Proteome of extracellular vesicles and particles from mouse B16F10 melanoma cells (1 to 223 of 1340)

Extracellular vesicles and particles were collected from the culture medium of B16F10 cells, a highly metastatic mouse melanoma line, and profiled by label-free mass spectrometry. Tumour-derived vesicles can travel to distant organs and condition resident cells, such as lung macrophages, to form a pre-metastatic niche.

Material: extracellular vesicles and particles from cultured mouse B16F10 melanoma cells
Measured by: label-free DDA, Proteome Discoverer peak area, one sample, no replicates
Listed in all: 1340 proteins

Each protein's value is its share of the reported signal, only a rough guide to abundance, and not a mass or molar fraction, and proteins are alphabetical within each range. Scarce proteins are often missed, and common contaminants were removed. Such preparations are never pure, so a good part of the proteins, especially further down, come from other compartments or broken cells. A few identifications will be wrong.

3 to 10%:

| gene | accession | annotated in |
| --- | --- | --- |
| Cd63 | P41731 | cell membrane and lysosome |
| Tyrp1 | P07147 | melanosome membrane |
| Ubb | P0CG49 | cytoplasm and nucleus |

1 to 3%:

| gene name | accession | annotated in |
| --- | --- | --- |
| Acta2 | P62737 | cytoplasm and cytoskeleton |
| Actb | P60710 | cytoplasm and cytoskeleton |
| Apoe | P08226 | secreted and extracellular space |
| Cd81 | P35762 | cell membrane and basolateral cell membrane |
| Fv4 | P11370 |  |
| Gpnmb | Q99P91 | cell membrane and melanosome membrane |
| Hspa2 | P17156 | cytoplasm and cytoskeleton |
| Hspa5 | P20029 | endoplasmic reticulum and melanosome |
| Hspa8 | P63017 | cytoplasm and melanosome |
| Igsf8 | G3UYZ1 |  |
| Mlana | Q2TA50 |  |
| P10404 | P10404 | virion membrane and cell membrane |
| Sdcbp | Q3TMX0 |  |
| Slc3a2 | P10852 | apical cell membrane and cell membrane |

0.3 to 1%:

| symbol | accession | annotated in |
| --- | --- | --- |
| Actbl2 | Q8BFZ3 | cytoplasm and cytoskeleton |
| Adgrg1 | Q8K209 | cell membrane and secreted |
| Atp1a1 | Q8VDN2 | cell membrane and basolateral cell membrane |
| Ca14 | Q9WVT6 | membrane |
| Dct | P29812 | melanosome membrane and melanosome |
| Dnaja1 | P63037 | membrane and cytoplasm |
| Eef1a1 | P10126 | cytoplasm and nucleus |
| Eno1 | P17182 | cytoplasm and cell membrane |
| Gapdh | P16858 | cytoplasm and cytosol |
| Gm12728 | V9GX31 |  |
| Gna13 | P27601 | membrane and melanosome |
| Gnai2 | P08752 | cytoplasm and cytoskeleton |
| Gnai3 | Q9DC51 | cytoplasm and cell membrane |
| Gnao1 | P18872 | cell membrane and membrane |
| Gnas | P63094 | cell membrane |
| Gnb1 | P62874 |  |
| Gnb2 | P62880 | cytoplasm and perinuclear region |
| Gsn | P13020 | cytoplasm and cytoskeleton |
| Hsp90aa1 | P07901 | nucleus and cytoplasm |
| Hsp90ab1 | P11499 | cytoplasm and melanosome |
| Itm2c | Q91VK4 | lysosome and cell membrane |
| Mfge8 | P21956 | membrane and secreted |
| Pdcd6ip | Q9WU78 | cytoplasm and cytosol |
| Pgk1 | P09411 | cytoplasm and cytosol |
| Pmel | Q60696 | endoplasmic reticulum and Golgi |
| Ppia | P17742 | cytoplasm and secreted |
| Rab39b | Q8BHC1 | cell membrane and cytoplasmic vesicle membrane |
| Rab7a | P51150 | cytoplasmic vesicle and phagosome membrane |
| Sqstm1 | Q64337 | cytoplasmic vesicle and autophagosome |
| Syt4 | P40749 | cytoplasmic vesicle and secretory vesicle |
| Tfrc | Q62351 | cell membrane and melanosome |
| Thbs1 | P35441 | secreted and cell surface |
| Tmem59 | D3YVM2 |  |
| Tuba1a | P68369 | cytoplasm and cytoskeleton |
| Tubb3 | Q9ERD7 | cytoplasm and cytoskeleton |
| Tubb4a | Q9D6F9 | cytoplasm and cytoskeleton |
| Tubb5 | P99024 | cytoplasm and cytoskeleton |
| Tubb6 | Q922F4 | cytoplasm and cytoskeleton |
| Vamp8 | A0A0R4J0R1 |  |

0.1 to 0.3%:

| symbol | accession | annotated in |
| --- | --- | --- |
| Aldoa | P05064 | cytoplasm and myofibril |
| Angptl2 | Q9R045 | secreted |
| Atp1b3 | P97370 | apical cell membrane and basolateral cell membrane |
| Bace2 | A0A0R4J0I8 |  |
| Calm1 | P62204 |  |
| Cct5 | P80316 | cytoplasm and cytoskeleton |
| Cd151 | O35566 | cell membrane |
| Cd9 | P40240 | cell membrane and membrane |
| Cfl1 | P18760 | nucleus and cytoplasm |
| Chmp4b | Q9D8B3 | cytoplasm and cytosol |
| Cltc | Q68FD5 | cytoplasmic vesicle membrane and membrane |
| Cpn1 | Q9JJN5 | secreted and extracellular space |
| Ddr2 | Q62371 | cell membrane |
| Dnaja2 | Q9QYJ0 | membrane |
| Eef2 | P58252 | cytoplasm and nucleus |
| Eng | E9Q5I7 |  |
| Epha3 | Q8BRB1 |  |
| Ephx1 | E9PWK1 |  |
| F10 | O88947 | secreted |
| Fn1 | A0A087WS56 |  |
| Ftl1 | Q9CPX4 |  |
| Gm10260 | F6YVP7 |  |
| Gna11 | P21278 | cell membrane and cytoplasm |
| Gng12 | A0A0N4SVT3 |  |
| Gstp1 | P19157 | cytoplasm and mitochondrion |
| H2bc7 | P10853 | nucleus and chromosome |
| H4c1 | P62806 | nucleus and chromosome |
| Hsp90b1 | P08113 | endoplasmic reticulum and sarcoplasmic reticulum lumen |
| Iap | P03975 |  |
| Ifitm3 | Q9CQW9 | cell membrane and late endosome membrane |
| Itga4 | Q792F9 |  |
| Itgb1 | P09055 | cell membrane and cell projection |
| Itm2b | O89051 | Golgi and cell membrane |
| Kirrel1 | Q80W68 | cell membrane |
| Lamp1 | P11438 | lysosome and endosome membrane |
| Lamp2 | P17047 | lysosome and endosome membrane |
| Laptm4a | Q60961 | endomembrane system and cell membrane |
| Ldha | P06151 | cytoplasm |
| Ldlr | P35951 | cell membrane and membrane |
| Lmbrd1 | Q8K0B2 | endoplasmic reticulum and lysosome |
| Mcam | Q8R2Y2 | membrane |
| Met | F8VQL0 |  |
| Mmp14 | P53690 | cell membrane and melanosome |
| Mpzl1 | Q3TEW6 | membrane |
| Msn | P26041 | cell membrane and cytoplasm |
| Nrp2 | O35375 | membrane |
| Pabpc1 | P29341 | cytoplasm and stress granule |
| Pfn1 | P62962 | cytoplasm and cytoskeleton |
| Pgk2 | P09041 | cytoplasm |
| Pianp | Q6P1B3 | membrane |
| Pip4p2 | Q9CZX7 | late endosome membrane and lysosome |
| Pkm | P52480 | cytoplasm and nucleus |
| Plxna1 | P70206 | cell membrane |
| Plxnb2 | B2RXS4 | cell membrane |
| Plxnd1 | Q3UH93 | cell membrane and cell projection |
| Prdx1 | P35700 | cytoplasm |
| Ptprs | B0V2N1 | cell membrane and cell projection |
| Rab10 | P61027 | cytoplasmic vesicle membrane and Golgi |
| Rab12 | P35283 | recycling endosome membrane and lysosome |
| Rab14 | Q91V41 | recycling endosome and early endosome membrane |
| Rab1a | P62821 | Golgi and endoplasmic reticulum |
| Rab1b | Q9D1G1 | cytoplasm and membrane |
| Rab32 | Q9CZE3 | mitochondrion and cytoplasmic vesicle |
| Rab35 | Q6PHN9 | cell membrane and membrane |
| Rab38 | Q8QZZ8 | cell membrane and cytoplasmic vesicle |
| Rab43 | Q8CG50 | cytoplasmic vesicle and phagosome |
| Rab5c | P35278 | cell membrane and early endosome membrane |
| Rab6a | P35279 | Golgi and cytoplasmic vesicle |
| Rab8a | P55258 | cell membrane and Golgi |
| Rab8b | P61028 | cell membrane and cytoplasmic vesicle |
| Rac1 | P63001 | cell membrane and melanosome |
| Ran | P62827 | nucleus and cytoplasm |
| Rap2a | Q80ZJ1 | midbody and cell projection |
| Rap2b | P61226 | recycling endosome membrane |
| Rap2c | Q8BU31 | cytoplasm and recycling endosome membrane |
| Rnf149 | Q3U2C5 | membrane |
| Rpl6 | P47911 | cytoplasm and cytosol |
| Rpl7 | P14148 | cytoplasm |
| Rpl7a | P12970 | cytoplasm |
| Scarb1 | Q61009 | cell membrane and membrane |
| Sh3gl1 | Q62419 | cytoplasm and early endosome membrane |
| Sirpa | Q6P6I8 |  |
| Slc12a7 | Q9WVL3 | cell membrane |
| Slc1a5 | Q9ESU7 |  |
| Slc38a2 | Q8CFE6 | cell membrane |
| Slc7a1 | Q09143 | cell membrane |
| Src | Q80XU2 |  |
| Steap3 | A0A0R4J1G9 |  |
| Stx7 | Q8BH40 |  |
| Tax1bp1 | Q3UKC1 | cytoplasm and mitochondrion |
| Tln1 | P26039 | cell projection and ruffle membrane |
| Tmem176b | Q9R1Q6 | nucleus |
| Tsg101 | Q61187 | cytoplasm and early endosome membrane |
| Tspan4 | Q9DCK3 | membrane |
| Tspan9 | A0A0J9YTS4 |  |
| Tuba4a | P68368 | cytoplasm and cytoskeleton |
| Txn | P10639 | nucleus and cytoplasm |
| Tyr | P11344 | melanosome membrane and melanosome |
| Ubl3 | Q9Z2M6 | cell membrane |
| Ywhab | Q9CQV8 | cytoplasm and melanosome |
| Ywhae | P62259 | nucleus and cytoplasm |
| Ywhag | P61982 | cytoplasm and cytosol |
| Ywhah | P68510 | cytoplasm |
| Ywhaq | P68254 | cytoplasm |
| Ywhaz | P63101 | cytoplasm and melanosome |

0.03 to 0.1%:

| gene | protein id | annotated in |
| --- | --- | --- |
| Adgrl2 | A0A0G2JFV3 |  |
| Aldoc | P05063 |  |
| Anxa5 | P48036 |  |
| Aplp2 | Q60709 |  |
| Asah1 | Q9WV54 | lysosome and secreted |
| Atp6v0d1 | P51863 | membrane and lysosome |
| Atp7a | Q64430 | Golgi and cell membrane |
| Bst2 | Q8R2Q8 | Golgi and cell membrane |
| Cct2 | P80314 | cytoplasm |
| Cct3 | P80318 | cytoplasm |
| Cct6a | P80317 | cytoplasm |
| Cd44 | Q3U8S1 |  |
| Cfl2 | P45591 | nucleus and cytoplasm |
| Ctsd | P18242 | lysosome and melanosome |
| Ehd1 | Q9WVK4 | recycling endosome membrane and early endosome membrane |
| Ehd3 | Q9QXY6 | recycling endosome membrane and cell membrane |
| F3 | A0A0R4J088 |  |
| Fdps | Q920E5 | cytoplasm |
| Frk | Q922K9 | cytoplasm and nucleus |
| Fth1 | P09528 | cytoplasm and cytoplasmic vesicle |
| Fyn | P39688 | cytoplasm and nucleus |
| Gaa | P70699 | lysosome |
| Gm20390 | E9PZF0 |  |
| Gm6576 | F6YTZ4 |  |
| Gnaq | P21279 | cell membrane and Golgi |
| Gstp2 | P46425 |  |
| H2afj | A0A0N4SV66 |  |
| H2ax | P27661 | nucleus and chromosome |
| H2az1 | P0C0S6 | nucleus and chromosome |
| Hnrnpa2b1 | O88569 | nucleus and nucleoplasm |
| Ifitm2 | Q99J93 | cell membrane and lysosome |
| Il10rb | Q61190 | membrane |
| Itch | Q8C863 | cell membrane and cytoplasm |
| Mif | P34884 | secreted and cytoplasm |
| Npc1 | O35604 | late endosome membrane and lysosome |
| Pcdhgb2 | Q91XX7 |  |
| Pcdhgb5 | Q91XX5 |  |
| Pgam1 | Q9DBJ1 |  |
| Phgdh | Q61753 |  |
| Plekhb2 | Q9QZC7 | recycling endosome membrane |
| Plscr1 | Q9JJ00 | cell membrane and nucleus |
| Rab11b | G3UY29 |  |
| Rab5a | Q9CQD1 | cell membrane and early endosome membrane |
| Rab5b | P61021 | cell membrane and early endosome membrane |
| Ralb | Q9JIW9 | cell membrane and midbody |
| Rap1a | P62835 | cell membrane and cell junction |
| Rpl14 | Q9CR57 | cytoplasm |
| Rpl18 | P35980 | cytoplasm and cytosol |
| Rpl23a | P62751 | cytoplasm and nucleus |
| Rpl4 | Q9D8E6 | cytoplasm |
| Rps16 | P14131 | cytoplasm and nucleus |
| Rpsa | P14206 | cell membrane and cytoplasm |
| Slc38a1 | Q8K2P7 | cell membrane |
| Slc45a2 | P58355 | melanosome membrane |
| Sort1 | Q6PHU5 | Golgi and endosome membrane |
| Stx12 | Q9ER00 | endosome membrane and Golgi |
| Tollip | Q9QZ06 | cytoplasm and endosome |
| Tpi1 | P17751 | cytoplasm |
| Vamp7 | P70280 | cytoplasmic vesicle and secretory vesicle membrane |
| Vps28 | Q9D1C8 | cell membrane and late endosome membrane |
| Vps4b | P46467 | late endosome membrane |
| Yes1 | Q04736 | cell membrane and cytoplasm |

Vesicle markers (CD63, CD81, syntenin, ALIX) rank high together with melanocyte-lineage proteins TYRP1, GPNMB, Melan-A and DCT. Envelope polyproteins of murine leukaemia virus-related retroviruses are abundant, consistent with the endogenous retroviral expression known in B16 cells. Heterotrimeric G-protein subunits and transporters such as SLC3A2 and the transferrin receptor point to plasma-membrane-derived cargo.